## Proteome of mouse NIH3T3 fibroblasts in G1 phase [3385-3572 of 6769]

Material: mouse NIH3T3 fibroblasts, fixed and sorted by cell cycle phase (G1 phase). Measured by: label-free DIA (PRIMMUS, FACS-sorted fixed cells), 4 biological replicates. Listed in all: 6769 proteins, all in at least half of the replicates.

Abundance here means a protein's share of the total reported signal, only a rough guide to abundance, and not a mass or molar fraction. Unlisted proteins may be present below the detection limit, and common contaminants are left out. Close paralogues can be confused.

| Rank | Symbol | Name | Abundance (ppm) | Detected in |
| --- | --- | --- | --- | --- |
| 3385 | Ccdc88a | Girdin | 29 | 4/4 |
| 3386 | Cyth1 | Cytohesin-1 | 29 | 4/4 |
| 3387 | Ergic3 | Endoplasmic reticulum-Golgi intermediate compartment protein 3 | 29 | 4/4 |
| 3388 | Mettl3 | N(6)-adenosine-methyltransferase catalytic subunit METTL3 | 29 | 4/4 |
| 3389 | Toe1 | Target of EGR1 protein 1 | 29 | 4/4 |
| 3390 | Ppp6r1 | Serine/threonine-protein phosphatase 6 regulatory subunit 1 | 29 | 4/4 |
| 3391 | Prcp | Lysosomal Pro-X carboxypeptidase | 29 | 4/4 |
| 3392 | Git1 | ARF GTPase-activating protein GIT1 | 29 | 4/4 |
| 3393 | Tax1bp1 | Tax1-binding protein 1 homolog | 29 | 4/4 |
| 3394 | Commd6 | COMM domain-containing protein 6 | 29 | 4/4 |
| 3395 | Mepce | 7SK snRNA methylphosphate capping enzyme | 29 | 4/4 |
| 3396 | Gpatch4 | G patch domain-containing protein 4 | 29 | 4/4 |
| 3397 | Plscr3 | Phospholipid scramblase 3 | 29 | 4/4 |
| 3398 | Myo1d | Unconventional myosin-Id | 29 | 4/4 |
| 3399 | Kdm4b | Lysine-specific demethylase 4B | 29 | 3/4 |
| 3400 | Alkbh6 | Probable RNA/DNA demethylase ALKBH6 | 29 | 4/4 |
| 3401 | Scyl2 | SCY1-like protein 2 | 29 | 4/4 |
| 3402 | Crot | Peroxisomal carnitine O-octanoyltransferase | 29 | 4/4 |
| 3403 | Nbea | Neurobeachin | 29 | 4/4 |
| 3404 | Fbxo30 | F-box only protein 30 | 29 | 4/4 |
| 3405 | Fam50a | Protein FAM50A | 29 | 4/4 |
| 3406 | Lrrc8c | Volume-regulated anion channel subunit LRRC8C | 29 | 4/4 |
| 3407 | Ppp2r5a | Serine/threonine-protein phosphatase 2A 56 kDa regulatory subunit alpha isoform | 29 | 4/4 |
| 3408 | Stim1 | Stromal interaction molecule 1 | 29 | 4/4 |
| 3409 | Wdr62 | WD repeat-containing protein 62 | 29 | 4/4 |
| 3410 | Arpin | Arpin | 29 | 4/4 |
| 3411 | Aspscr1 | Tether containing UBX domain for GLUT4 | 29 | 4/4 |
| 3412 | Mpi | Mannose-6-phosphate isomerase | 28 | 4/4 |
| 3413 | Rmdn3 | Regulator of microtubule dynamics protein 3 | 28 | 4/4 |
| 3414 | Gfm2 | Ribosome-releasing factor 2, mitochondrial | 28 | 4/4 |
| 3415 | Pias4 | E3 SUMO-protein ligase PIAS4 | 28 | 4/4 |
| 3416 | Bsdc1 | BSD domain-containing protein 1 | 28 | 4/4 |
| 3417 | Hsd17b8 | (3R)-3-hydroxyacyl-CoA dehydrogenase | 28 | 4/4 |
| 3418 | Bod1l | Biorientation of chromosomes in cell division protein 1-like 1 | 28 | 4/4 |
| 3419 | H2-K1 | H-2 class I histocompatibility antigen, K-B alpha chain | 28 | 4/4 |
| 3420 | Cebpb | CCAAT/enhancer-binding protein beta | 28 | 4/4 |
| 3421 | Hexb | Beta-hexosaminidase subunit beta | 28 | 4/4 |
| 3422 | Gyg1 | Glycogenin-1 | 28 | 4/4 |
| 3423 | Srfbp1 | Serum response factor-binding protein 1 | 28 | 4/4 |
| 3424 | Fer | Tyrosine-protein kinase Fer | 28 | 4/4 |
| 3425 | Samd1 | Sterile alpha motif domain-containing protein 1 | 28 | 4/4 |
| 3426 | Pkd2 | Polycystin-2 | 28 | 4/4 |
| 3427 | Sugp1 | SURP and G-patch domain-containing protein 1 | 28 | 4/4 |
| 3428 | Dnaaf10 | Dynein axonemal assembly factor 10 | 28 | 4/4 |
| 3429 | Kdm3b | Lysine-specific demethylase 3B | 28 | 4/4 |
| 3430 | Rbbp9 | Serine hydrolase RBBP9 | 28 | 4/4 |
| 3431 | Nkrf | NF-kappa-B-repressing factor | 28 | 4/4 |
| 3432 | Minpp1 | Multiple inositol polyphosphate phosphatase 1 | 28 | 4/4 |
| 3433 | Aven | Cell death regulator Aven | 28 | 4/4 |
| 3434 | Bola1 | BolA-like protein 1 | 28 | 4/4 |
| 3435 | Slc35b2 | Adenosine 3'-phospho 5'-phosphosulfate transporter 1 | 28 | 4/4 |
| 3436 | Gsdme | Gasdermin-E | 28 | 4/4 |
| 3437 | Dnajc11 | DnaJ homolog subfamily C member 11 | 28 | 4/4 |
| 3438 | Mrpl2 | Large ribosomal subunit protein uL2m | 28 | 4/4 |
| 3439 | Znhit6 | Box C/D snoRNA protein 1 | 28 | 4/4 |
| 3440 | Mvd | Diphosphomevalonate decarboxylase | 28 | 4/4 |
| 3441 | Ttc12 | Tetratricopeptide repeat protein 12 | 28 | 3/4 |
| 3442 | Polr1a | DNA-directed RNA polymerase I subunit RPA1 | 28 | 4/4 |
| 3443 | Galc | Galactocerebrosidase | 28 | 4/4 |
| 3444 | Cox10 | Protoheme IX farnesyltransferase, mitochondrial | 28 | 3/4 |
| 3445 | Rnf181 | E3 ubiquitin-protein ligase RNF181 | 28 | 4/4 |
| 3446 | Ctbp2 | C-terminal-binding protein 2 | 28 | 4/4 |
| 3447 | Mrpl20 | Large ribosomal subunit protein bL20m | 28 | 4/4 |
| 3448 | DSCC1 | Sister chromatid cohesion protein DCC1 | 28 | 4/4 |
| 3449 | Timeless | Protein timeless homolog | 28 | 4/4 |
| 3450 | Eml2 | Echinoderm microtubule-associated protein-like 2 | 28 | 4/4 |
| 3451 | Ddrgk1 | DDRGK domain-containing protein 1 | 28 | 4/4 |
| 3452 | Utp11 | Probable U3 small nucleolar RNA-associated protein 11 | 28 | 4/4 |
| 3453 | Rbl1 | Retinoblastoma-like protein 1 | 28 | 4/4 |
| 3454 | Mvb12a | Multivesicular body subunit 12A | 28 | 4/4 |
| 3455 | Cpne2 | Copine-2 | 28 | 4/4 |
| 3456 | Abcb6 | ATP-binding cassette sub-family B member 6 | 28 | 4/4 |
| 3457 | Zmym4 | Zinc finger MYM-type protein 4 | 28 | 4/4 |
| 3458 | Wdr48 | WD repeat-containing protein 48 | 28 | 4/4 |
| 3459 | Ldlr | Low-density lipoprotein receptor | 28 | 4/4 |
| 3460 | Acot1 | Acyl-coenzyme A thioesterase 1 | 28 | 4/4 |
| 3461 | Napg | Gamma-soluble NSF attachment protein | 28 | 4/4 |
| 3462 | Rrp8 | Ribosomal RNA-processing protein 8 | 28 | 4/4 |
| 3463 | Yif1b | Protein YIF1B | 28 | 4/4 |
| 3464 | Rnf114 | E3 ubiquitin-protein ligase RNF114 | 28 | 4/4 |
| 3465 | Ormdl2 | ORM1-like protein 2 | 28 | 4/4 |
| 3466 | RO60 | RNA-binding protein Ro60 | 28 | 4/4 |
| 3467 | Vwa8 | von Willebrand factor A domain-containing protein 8 | 28 | 4/4 |
| 3468 | Lsm1 | U6 snRNA-associated Sm-like protein LSm1 | 28 | 4/4 |
| 3469 | Dip2b | Disco-interacting protein 2 homolog B | 28 | 4/4 |
| 3470 | Fndc3b | Fibronectin type III domain-containing protein 3B | 28 | 4/4 |
| 3471 | Q9CYI0 | Protein Njmu-R1 | 28 | 4/4 |
| 3472 | Gprc5a | Retinoic acid-induced protein 3 | 28 | 4/4 |
| 3473 | Ndc1 | Nucleoporin NDC1 | 28 | 4/4 |
| 3474 | Mrpl32 | Large ribosomal subunit protein bL32m | 27 | 4/4 |
| 3475 | Ppp1r9b | Neurabin-2 | 27 | 4/4 |
| 3476 | Plbd2 | Putative phospholipase B-like 2 | 27 | 4/4 |
| 3477 | Heatr5a | HEAT repeat-containing protein 5A | 27 | 4/4 |
| 3478 | Mapre3 | Microtubule-associated protein RP/EB family member 3 | 27 | 4/4 |
| 3479 | Trim9 | E3 ubiquitin-protein ligase TRIM9 | 27 | 4/4 |
| 3480 | Naalad2 | N-acetylated-alpha-linked acidic dipeptidase 2 | 27 | 4/4 |
| 3481 | Zmym2 | Zinc finger MYM-type protein 2 | 27 | 4/4 |
| 3482 | Plekhf1 | Pleckstrin homology domain-containing family F member 1 | 27 | 4/4 |
| 3483 | Ahsa2 | Activator of 90 kDa heat shock protein ATPase homolog 2 | 27 | 4/4 |
| 3484 | Bcl9l | B-cell CLL/lymphoma 9-like protein | 27 | 4/4 |
| 3485 | Gins1 | DNA replication complex GINS protein PSF1 | 27 | 4/4 |
| 3486 | Eral1 | GTPase Era, mitochondrial | 27 | 4/4 |
| 3487 | Qrich1 | Transcriptional regulator QRICH1 | 27 | 4/4 |
| 3488 | Acp2 | Lysosomal acid phosphatase | 27 | 4/4 |
| 3489 | Kifc1 | Kinesin-like protein KIFC1 | 27 | 4/4 |
| 3490 | Rab11fip5 | Rab11 family-interacting protein 5 | 27 | 4/4 |
| 3491 | Ncbp3 | Nuclear cap-binding protein subunit 3 | 27 | 4/4 |
| 3492 | Rabgef1 | Rab5 GDP/GTP exchange factor | 27 | 4/4 |
| 3493 | Pigu | GPI-anchor transamidase component PIGU | 27 | 4/4 |
| 3494 | Sun1 | SUN domain-containing protein 1 | 27 | 4/4 |
| 3495 | Timp1 | Metalloproteinase inhibitor 1 | 27 | 4/4 |
| 3496 | Vps51 | Vacuolar protein sorting-associated protein 51 homolog | 27 | 4/4 |
| 3497 | Elavl2 | ELAV-like protein 2 | 27 | 4/4 |
| 3498 | Nfs1 | Cysteine desulfurase | 27 | 4/4 |
| 3499 | Tmsb4x | Thymosin beta-4 | 27 | 4/4 |
| 3500 | Stx5 | Syntaxin-5 | 27 | 4/4 |
| 3501 | Rpp38 | Ribonuclease P protein subunit p38 | 27 | 4/4 |
| 3502 | Nit2 | Omega-amidase NIT2 | 27 | 4/4 |
| 3503 | Slc39a7 | Zinc transporter SLC39A7 | 27 | 4/4 |
| 3504 | Sltm | SAFB-like transcription modulator | 27 | 4/4 |
| 3505 | Sh3bp1 | SH3 domain-binding protein 1 | 27 | 4/4 |
| 3506 | Ints2 | Integrator complex subunit 2 | 27 | 4/4 |
| 3507 | B4galt6 | Beta-1,4-galactosyltransferase 6 | 27 | 4/4 |
| 3508 | Aida | Axin interactor, dorsalization-associated protein | 27 | 4/4 |
| 3509 | Sars2 | Serine--tRNA ligase, mitochondrial | 27 | 4/4 |
| 3510 | Ccn2 | CCN family member 2 | 27 | 4/4 |
| 3511 | Rnf25 | E3 ubiquitin-protein ligase RNF25 | 27 | 4/4 |
| 3512 | Clns1a | Methylosome subunit pICln | 27 | 4/4 |
| 3513 | Nrf1 | Nuclear respiratory factor 1 | 27 | 4/4 |
| 3514 | Pi4ka | Phosphatidylinositol 4-kinase alpha | 27 | 4/4 |
| 3515 | Heatr5b | HEAT repeat-containing protein 5B | 27 | 4/4 |
| 3516 | Rbm34 | RNA-binding protein 34 | 27 | 4/4 |
| 3517 | Fam177a1 | Protein FAM177A1 | 27 | 4/4 |
| 3518 | Mt-Cyb | Cytochrome b | 27 | 4/4 |
| 3519 | Kirrel1 | Kin of IRRE-like protein 1 | 27 | 4/4 |
| 3520 | Emb | Embigin | 27 | 4/4 |
| 3521 | Strn4 | Striatin-4 | 27 | 4/4 |
| 3522 | Cog1 | Conserved oligomeric Golgi complex subunit 1 | 27 | 4/4 |
| 3523 | Pam16 | Mitochondrial import inner membrane translocase subunit TIM16 | 27 | 4/4 |
| 3524 | Mrpl16 | Large ribosomal subunit protein uL16m | 27 | 4/4 |
| 3525 | Nudt2 | Bis(5'-nucleosyl)-tetraphosphatase [asymmetrical] | 27 | 4/4 |
| 3526 | Tmem168 | Transmembrane protein 168 | 27 | 4/4 |
| 3527 | Gnpda1 | Glucosamine-6-phosphate deaminase 1 | 27 | 4/4 |
| 3528 | Rps6ka3 | Ribosomal protein S6 kinase alpha-3 | 27 | 4/4 |
| 3529 | Vps11 | Vacuolar protein sorting-associated protein 11 homolog | 27 | 4/4 |
| 3530 | Slc25a20 | Mitochondrial carnitine/acylcarnitine carrier protein | 27 | 4/4 |
| 3531 | Thoc6 | THO complex subunit 6 homolog | 27 | 4/4 |
| 3532 | Sde2 | Splicing regulator SDE2 | 27 | 4/4 |
| 3533 | Supv3l1 | ATP-dependent RNA helicase SUPV3L1, mitochondrial | 27 | 4/4 |
| 3534 | Dok1 | Docking protein 1 | 27 | 4/4 |
| 3535 | Gcat | 2-amino-3-ketobutyrate coenzyme A ligase, mitochondrial | 27 | 4/4 |
| 3536 | Zc3h13 | Zinc finger CCCH domain-containing protein 13 | 27 | 4/4 |
| 3537 | Mrpl57 | Large ribosomal subunit protein mL63 | 27 | 4/4 |
| 3538 | Osmr | Oncostatin-M-specific receptor subunit beta | 27 | 4/4 |
| 3539 | Commd4 | COMM domain-containing protein 4 | 27 | 4/4 |
| 3540 | Arhgef18 | Rho guanine nucleotide exchange factor 18 | 27 | 4/4 |
| 3541 | Ccdc91 | Coiled-coil domain-containing protein 91 | 27 | 4/4 |
| 3542 | Rap1a | Ras-related protein Rap-1A | 27 | 4/4 |
| 3543 | Ncapg2 | Condensin-2 complex subunit G2 | 27 | 4/4 |
| 3544 | Mrps25 | Small ribosomal subunit protein mS25 | 27 | 4/4 |
| 3545 | Arhgef7 | Rho guanine nucleotide exchange factor 7 | 27 | 4/4 |
| 3546 | Ncdn | Neurochondrin | 27 | 4/4 |
| 3547 | Zwilch | Protein zwilch homolog | 27 | 4/4 |
| 3548 | Pold3 | DNA polymerase delta subunit 3 | 27 | 4/4 |
| 3549 | Surf1 | Surfeit locus protein 1 | 27 | 4/4 |
| 3550 | Tubgcp4 | Gamma-tubulin complex component 4 | 27 | 4/4 |
| 3551 | Nkap | NF-kappa-B-activating protein | 27 | 4/4 |
| 3552 | Nfkb1 | Nuclear factor NF-kappa-B p105 subunit | 27 | 4/4 |
| 3553 | Gmppa | Mannose-1-phosphate guanylyltransferase regulatory subunit alpha | 27 | 4/4 |
| 3554 | Psen1 | Presenilin-1 | 27 | 4/4 |
| 3555 | Stx17 | Syntaxin-17 | 27 | 4/4 |
| 3556 | Tmem209 | Transmembrane protein 209 | 26 | 4/4 |
| 3557 | Crlf3 | Cytokine receptor-like factor 3 | 26 | 4/4 |
| 3558 | Cwc22 | Pre-mRNA-splicing factor CWC22 homolog | 26 | 4/4 |
| 3559 | Wdr45b | WD repeat domain phosphoinositide-interacting protein 3 | 26 | 4/4 |
| 3560 | Rps6kb1 | Ribosomal protein S6 kinase beta-1 | 26 | 4/4 |
| 3561 | Stk10 | Serine/threonine-protein kinase 10 | 26 | 4/4 |
| 3562 | Taf2 | Transcription initiation factor TFIID subunit 2 | 26 | 4/4 |
| 3563 | Pofut1 | GDP-fucose protein O-fucosyltransferase 1 | 26 | 4/4 |
| 3564 | Clybl | Citramalyl-CoA lyase, mitochondrial | 26 | 4/4 |
| 3565 | Necap2 | Adaptin ear-binding coat-associated protein 2 | 26 | 4/4 |
| 3566 | Pon2 | Serum paraoxonase/arylesterase 2 | 26 | 4/4 |
| 3567 | Impa2 | Inositol monophosphatase 2 | 26 | 4/4 |
| 3568 | Dnajb12 | DnaJ homolog subfamily B member 12 | 26 | 4/4 |
| 3569 | Q91V76 | Ester hydrolase C11orf54 homolog | 26 | 4/4 |
| 3570 | Mbd2 | Methyl-CpG-binding domain protein 2 | 26 | 4/4 |
| 3571 | Arl6ip4 | ADP-ribosylation factor-like protein 6-interacting protein 4 | 26 | 4/4 |
| 3572 | Setd7 | Histone-lysine N-methyltransferase SETD7 | 26 | 4/4 |